# Oryza sativa Os06g0176900 (Os06g0176900 protein)

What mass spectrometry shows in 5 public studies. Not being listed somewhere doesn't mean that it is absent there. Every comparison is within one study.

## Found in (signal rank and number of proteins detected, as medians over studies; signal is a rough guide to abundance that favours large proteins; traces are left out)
seed	rank 1700 of 6000 (1 study)
leaf	rank 2100 of 7500 (3 studies, 1600 to 2200)
shoot	rank 1600 of 4300 (1 study)
seedling	rank 1600 of 4200 (1 study)
shoot (Oryza sativa with Rhizoctonia solani)	rank 1600 of 4300 (1 study)